Fecal short-chain fatty acids in germ-free mice given carboxymethylcellulose versus water

Germ-free mice, which have no gut microbes, received either plain water or water containing carboxymethylcellulose (CMC), a food emulsifier and thickener. Fecal short-chain fatty acids were measured by gas chromatography–mass spectrometry. Without bacteria these acids are present only at low residual levels, so this comparison asks whether the emulsifier affects them independently of microbial fermentation.

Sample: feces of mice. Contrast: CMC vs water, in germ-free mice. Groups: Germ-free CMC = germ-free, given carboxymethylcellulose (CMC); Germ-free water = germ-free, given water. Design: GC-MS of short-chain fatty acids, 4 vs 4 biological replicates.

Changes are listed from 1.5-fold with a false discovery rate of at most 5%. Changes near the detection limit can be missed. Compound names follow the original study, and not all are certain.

Of 7 compounds tested, none was higher and 2 lower in “Germ-free CMC” than in “Germ-free water”.

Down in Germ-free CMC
metabolite	fold_change	consistent_replicates
Butyric acid	4.2x	4/4
Acetic acid	2.5x	4/4

Butyric and acetic acids are lower with CMC, but in germ-free feces both are already a small fraction of the amounts found in colonised mice. If amounts are expressed per mass of feces, dilution may contribute, since CMC is a non-digestible polymer that can add fecal bulk.